== SET domain-containing protein (TCDM_00017), Trypanosoma cruzi ==

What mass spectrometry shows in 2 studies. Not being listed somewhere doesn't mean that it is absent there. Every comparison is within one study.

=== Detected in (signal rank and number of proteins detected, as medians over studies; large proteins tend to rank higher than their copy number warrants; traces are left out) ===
- cultured cells (Trypanosoma cruzi with Rattus norvegicus): #1300 of 3100 (1 study)
- cultured cells: #1900 of 3400 (2 studies, 1700 to 2000)

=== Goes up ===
- Trypanosoma cruzi Sylvio X10 amastigotes purified from infected H9-C2 cardiomyocyte cultures vs Trypanosoma cruzi Sylvio X10 epimastigotes from axenic culture | amastigotes vs epimastigotes | 2.1× (n=4)
- Trypanosoma cruzi Sylvio X10 cell culture-derived trypomastigotes from infected H9-C2 cardiomyocyte cultures vs Trypanosoma cruzi Sylvio X10 epimastigotes from axenic culture | cell-derived trypomastigotes vs epimastigotes | 1.5× (n=4)